# Dual specificity mitogen-activated protein kinase kinase 1 (MAP2K1), Equus caballus

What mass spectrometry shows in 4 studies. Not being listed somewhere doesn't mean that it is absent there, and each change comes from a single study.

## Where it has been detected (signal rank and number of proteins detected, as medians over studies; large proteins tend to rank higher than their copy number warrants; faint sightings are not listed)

* left atrium  #780 of 4500 (1 study)
* right atrium  #890 of 4800 (1 study)
* right ventricle  #960 of 4600 (1 study)
* left ventricle  #1000 of 4500 (1 study)
* myofibroblasts  #1200 of 3200 (1 study)
* superficial digital flexor tendon  #1800 of 4600 (1 study)
* deep digital flexor tendon  #1700 of 3900 (1 study)
* common digital extensor tendon  #1700 of 3800 (1 study)
* articular cartilage  #1900 of 3000 (1 study)